Title: Danio rerio jak1 Tyrosine-protein kinase JAK1

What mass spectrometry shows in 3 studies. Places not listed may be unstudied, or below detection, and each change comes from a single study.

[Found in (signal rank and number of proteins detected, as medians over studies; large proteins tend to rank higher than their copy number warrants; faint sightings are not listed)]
* larval trunk  no. 60 of 6800 (1 study)
* retina  no. 750 of 1300 (1 study)
* PAC2 cells  no. 3300 of 6400 (1 study)

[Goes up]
* zebrafish PAC2 embryonic cell line cultured cells | day 14 (stationary phase) vs day 8 (exponential phase) | 1.8-fold (n=4)
* zebrafish PAC2 embryonic cell line cultured cells | day 28 (late stationary phase) vs day 4 (early exponential phase) | 2.1-fold (n=3)
* zebrafish PAC2 embryonic cell line cultured cells | day 18 (early stationary phase) vs day 7 (mid-exponential phase) | 1.6-fold (n=3)